**HexCer 18:0;O2/18:1**

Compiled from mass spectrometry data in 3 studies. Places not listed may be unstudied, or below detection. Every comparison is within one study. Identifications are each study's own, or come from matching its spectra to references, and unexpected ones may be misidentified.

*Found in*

blood plasma (Homo sapiens): 2 studies
liver (Homo sapiens): 1 study
urine (Homo sapiens): 1 study
optic chiasm (Xenopus laevis): 1 study
optic tectum (Xenopus laevis): 1 study